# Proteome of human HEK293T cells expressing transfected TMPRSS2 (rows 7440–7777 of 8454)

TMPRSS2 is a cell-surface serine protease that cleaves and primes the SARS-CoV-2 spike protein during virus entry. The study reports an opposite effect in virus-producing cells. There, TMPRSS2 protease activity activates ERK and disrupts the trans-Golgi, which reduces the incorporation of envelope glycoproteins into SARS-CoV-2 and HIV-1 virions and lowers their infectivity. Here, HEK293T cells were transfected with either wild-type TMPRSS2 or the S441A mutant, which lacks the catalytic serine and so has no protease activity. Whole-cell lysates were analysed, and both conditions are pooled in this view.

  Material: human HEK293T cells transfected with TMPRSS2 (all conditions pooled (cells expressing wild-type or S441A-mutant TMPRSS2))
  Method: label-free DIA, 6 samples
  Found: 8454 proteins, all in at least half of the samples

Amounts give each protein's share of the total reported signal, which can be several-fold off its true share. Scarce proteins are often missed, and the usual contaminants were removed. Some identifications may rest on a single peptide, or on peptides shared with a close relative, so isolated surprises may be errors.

| gene | share (ppm) |
| --- | --- |
| C1orf159 | 4.4 |
| SDK2 | 4.4 |
| TTC17 | 4.4 |
| MAN2A1 | 4.4 |
| CHAC1 | 4.4 |
| TRAPPC2/TRAPPC2B | 4.4 |
| VAV3 | 4.4 |
| ZNF319 | 4.4 |
| PGAP1 | 4.4 |
| BCL7A/BCL7B | 4.4 |
| MPPED2 | 4.4 |
| PLEKHB2 | 4.4 |
| GUSB | 4.4 |
| MYO5B | 4.4 |
| MIEF2 | 4.4 |
| MNT | 4.4 |
| IRF9 | 4.4 |
| PECR | 4.4 |
| C18orf32 | 4.4 |
| ALPL | 4.4 |
| PTRHD1 | 4.3 |
| KMT5B | 4.3 |
| EXOG | 4.3 |
| GRN | 4.3 |
| BNIP2 | 4.3 |
| HERPUD2 | 4.3 |
| UGCG | 4.3 |
| CAV1 | 4.3 |
| KLHL28 | 4.3 |
| ZNF322 | 4.3 |
| FBXL6 | 4.3 |
| CCDC28A | 4.3 |
| GMIP | 4.3 |
| RASSF1 | 4.3 |
| TTC8 | 4.3 |
| NDUFA6 | 4.3 |
| PTPRS | 4.3 |
| RWDD3 | 4.3 |
| NSMAF | 4.3 |
| BEND7 | 4.3 |
| BMPER | 4.3 |
| CADPS2 | 4.3 |
| OCC1 | 4.3 |
| KRCC1 | 4.3 |
| SMAD9 | 4.3 |
| RTKN2 | 4.2 |
| C2CD4C | 4.2 |
| TSPYL1 | 4.2 |
| TENM2 | 4.2 |
| SORL1 | 4.2 |
| RWDD2A | 4.2 |
| RHNO1 | 4.2 |
| RAB8B | 4.2 |
| MGAT4D | 4.2 |
| MPV17L2 | 4.2 |
| HEMK1 | 4.2 |
| PDE4D | 4.2 |
| GRAMD4 | 4.2 |
| CNK3/IPCEF1 | 4.2 |
| AJUBA | 4.2 |
| METTL2B | 4.2 |
| ZNF185 | 4.2 |
| EHD2 | 4.2 |
| SLC6A9 | 4.2 |
| TSHZ1 | 4.2 |
| MYNN | 4.2 |
| METTL6 | 4.2 |
| SLC15A4 | 4.2 |
| TBC1D32 | 4.2 |
| POLR2L | 4.2 |
| FGGY | 4.2 |
| PLXDC2 | 4.2 |
| TMED8 | 4.2 |
| SAMD9 | 4.2 |
| MKRN1 | 4.2 |
| GPAM | 4.1 |
| ART5 | 4.1 |
| HYI | 4.1 |
| CD99 | 4.1 |
| C8orf76 | 4.1 |
| AMOTL1 | 4.1 |
| GGT7 | 4.1 |
| SIAE | 4.1 |
| PARVA | 4.1 |
| TULP3 | 4.1 |
| RPL39/RPL39P5 | 4.1 |
| VHL | 4.1 |
| CDC25B | 4.1 |
| PLEKHG5 | 4.1 |
| TPST1 | 4.1 |
| ZNHIT6 | 4.1 |
| SLC23A2 | 4.1 |
| SVIL | 4.1 |
| OTX1 | 4.1 |
| C18orf21 | 4.1 |
| ZFP37 | 4.1 |
| DGCR6 | 4.1 |
| FHL2 | 4.1 |
| WHAMM | 4.1 |
| BICC1 | 4.1 |
| CARD8 | 4.1 |
| NT5C1A | 4.1 |
| GGNBP2 | 4.1 |
| CCNL2 | 4.1 |
| PIGL | 4 |
| PTPN4 | 4 |
| KLHDC10 | 4 |
| SHQ1 | 4 |
| MREG | 4 |
| ALMS1 | 4 |
| PRDM16 | 4 |
| BRWD3 | 4 |
| AIRIM | 4 |
| C19orf25 | 4 |
| FBH1 | 4 |
| LRSAM1 | 4 |
| SEMA4G | 4 |
| LACC1 | 4 |
| LRFN3 | 4 |
| NENF | 4 |
| TRAF5 | 4 |
| PAX7/PAX3 | 4 |
| ITPKA | 4 |
| FBXO28 | 4 |
| TEAD3 | 4 |
| ABHD17A | 4 |
| TRPT1 | 3.9 |
| MARK4 | 3.9 |
| CLOCK | 3.9 |
| TRIM59 | 3.9 |
| PER1 | 3.9 |
| TPK1 | 3.9 |
| ITGA8 | 3.9 |
| FBXO38 | 3.9 |
| ZFP36L2 | 3.9 |
| GPSM2 | 3.9 |
| TRAIP | 3.9 |
| KLHDC2 | 3.9 |
| SH3BP2 | 3.9 |
| NFATC1 | 3.9 |
| PPL | 3.9 |
| KIF16B | 3.9 |
| MSANTD2 | 3.9 |
| MYBL1 | 3.9 |
| INPP5J | 3.9 |
| PLEKHH3 | 3.9 |
| FBXL2 | 3.9 |
| ARHGAP12 | 3.9 |
| REEP3 | 3.9 |
| FAM234B | 3.9 |
| MCOLN3 | 3.9 |
| RESF1 | 3.9 |
| GMCL2/GMCL1 | 3.9 |
| ZSCAN29 | 3.8 |
| INVS | 3.8 |
| MPND | 3.8 |
| STARD3NL | 3.8 |
| PLCL1 | 3.8 |
| CAMTA2 | 3.8 |
| SLC25A29 | 3.8 |
| ACE | 3.8 |
| MUTYH | 3.8 |
| GTF3A | 3.8 |
| SMYD3 | 3.8 |
| PELI2 | 3.8 |
| LPAR1 | 3.8 |
| ZNF623 | 3.8 |
| ERBB2 | 3.8 |
| ZNF829 | 3.8 |
| GPRC5C | 3.8 |
| MAP2K5 | 3.8 |
| TIFA | 3.8 |
| REG4 | 3.8 |
| ZNF449 | 3.8 |
| CERS5 | 3.8 |
| RIN3 | 3.8 |
| TNRC6A | 3.8 |
| PI4KB | 3.8 |
| ZNF14 | 3.8 |
| DNAJB9 | 3.8 |
| SLC25A37 | 3.8 |
| DEPDC7 | 3.8 |
| ACVR1 | 3.7 |
| TP73 | 3.7 |
| CNN1 | 3.7 |
| ZGRF1 | 3.7 |
| SLC22A23 | 3.7 |
| PIEZO1 | 3.7 |
| SNAPC2 | 3.7 |
| BCDIN3D | 3.7 |
| AKAP3 | 3.7 |
| C19orf44 | 3.7 |
| POC5 | 3.7 |
| RADIL | 3.7 |
| ADCY9 | 3.7 |
| TCEAL5/TCEAL6/TCEAL3 | 3.7 |
| AADAT | 3.7 |
| PNKD | 3.7 |
| MEGF8 | 3.7 |
| ITGB1BP1 | 3.7 |
| SLC27A3 | 3.7 |
| NRGN | 3.7 |
| XPA | 3.7 |
| CCDC14 | 3.7 |
| TRAF7 | 3.7 |
| EVI5L | 3.7 |
| RUSC2 | 3.6 |
| CCDC15 | 3.6 |
| PALB2 | 3.6 |
| TBC1D8B | 3.6 |
| ABHD5 | 3.6 |
| ZSWIM1 | 3.6 |
| ZNF121 | 3.6 |
| KIAA0753 | 3.6 |
| METTL17 | 3.6 |
| NFAT5 | 3.6 |
| PITX2 | 3.6 |
| SLC2A8 | 3.6 |
| ELOVL2 | 3.6 |
| STARD13 | 3.6 |
| AGRN | 3.6 |
| OSBPL7 | 3.6 |
| CRY1 | 3.6 |
| NEO1 | 3.6 |
| USP12 | 3.6 |
| EXTL2 | 3.6 |
| MYORG | 3.6 |
| NDUFA2 | 3.6 |
| SECISBP2L | 3.6 |
| DEF8 | 3.6 |
| PACS2 | 3.6 |
| SNX25 | 3.6 |
| MGST2 | 3.6 |
| TRIM44 | 3.6 |
| MAPKAPK5 | 3.6 |
| CLEC4G | 3.6 |
| PTDSS2 | 3.6 |
| KLHDC3 | 3.6 |
| FAM168B | 3.5 |
| ANKRD40 | 3.5 |
| FAM53B | 3.5 |
| SLC39A1 | 3.5 |
| SFN | 3.5 |
| Q6ZRG5 | 3.5 |
| TMEM168 | 3.5 |
| NXT2/NXT1 | 3.5 |
| TBX18 | 3.5 |
| FAM237B | 3.5 |
| AMN1 | 3.5 |
| RAB20 | 3.5 |
| MED13L | 3.5 |
| TRIM22 | 3.5 |
| TMCC1 | 3.5 |
| ZNF557 | 3.5 |
| NBPF19/NBPF26/NBPF20/… | 3.5 |
| APPBP2 | 3.5 |
| MCIDAS | 3.5 |
| ARHGEF3 | 3.5 |
| DMWD | 3.5 |
| MRRF | 3.5 |
| MAGED4 | 3.5 |
| SNAPC3 | 3.5 |
| ZDHHC17 | 3.5 |
| IQCE | 3.5 |
| JRKL | 3.5 |
| NIPSNAP2 | 3.5 |
| RPL11 | 3.5 |
| LRP10 | 3.5 |
| ZFP41 | 3.4 |
| TRAK1 | 3.4 |
| RHOBTB3 | 3.4 |
| SLC26A11 | 3.4 |
| KIAA2013 | 3.4 |
| ACVR2B | 3.4 |
| RAB40C | 3.4 |
| FBXO31 | 3.4 |
| CDH5 | 3.4 |
| CD99L2 | 3.4 |
| BTG3 | 3.4 |
| GPRIN3 | 3.4 |
| FGFR2 | 3.4 |
| TMEM230 | 3.4 |
| ATXN1 | 3.4 |
| FBXO11 | 3.4 |
| NFIX | 3.4 |
| PCBD1 | 3.4 |
| ASB8 | 3.4 |
| LLPH | 3.4 |
| TMEM120A | 3.3 |
| ZKSCAN4 | 3.3 |
| SNTA1 | 3.3 |
| DHRS3 | 3.3 |
| BBC3 | 3.3 |
| GALNT6 | 3.3 |
| ZBTB14 | 3.3 |
| FGF2 | 3.3 |
| C2orf72 | 3.3 |
| CRACD | 3.3 |
| BCAP29 | 3.3 |
| REPIN1 | 3.3 |
| USP3 | 3.3 |
| ZSCAN26 | 3.3 |
| GON7 | 3.3 |
| RAP1GAP | 3.3 |
| SS18L1 | 3.3 |
| MUC12 | 3.3 |
| MED21 | 3.3 |
| ETNK2 | 3.3 |
| MAGEF1 | 3.3 |
| FOSB | 3.3 |
| TPM2 | 3.3 |
| BTBD10 | 3.3 |
| MROH1 | 3.3 |
| TM9SF4 | 3.3 |
| ZFP62 | 3.3 |
| CLASRP | 3.3 |
| GPR161 | 3.3 |
| ARHGEF17 | 3.3 |
| SFT2D2 | 3.3 |
| PODXL2 | 3.3 |
| SHANK3 | 3.3 |
| FCHSD2 | 3.3 |
| SAV1 | 3.3 |
| JMJD7 | 3.2 |
| BRWD1 | 3.2 |
| ZNF260 | 3.2 |
| ZSCAN30 | 3.2 |
| HOXC9 | 3.2 |
| HELQ | 3.2 |
| TGOLN2 | 3.2 |
| SARDH | 3.2 |
| GSTA4 | 3.2 |
| PLEKHO1 | 3.2 |
| MAT1A | 3.2 |
| PPP1R13B | 3.2 |
| INO80D | 3.2 |
| ZNF518A | 3.2 |
| EEF1AKMT4/EEF1AKMT4-ECE2 | 3.2 |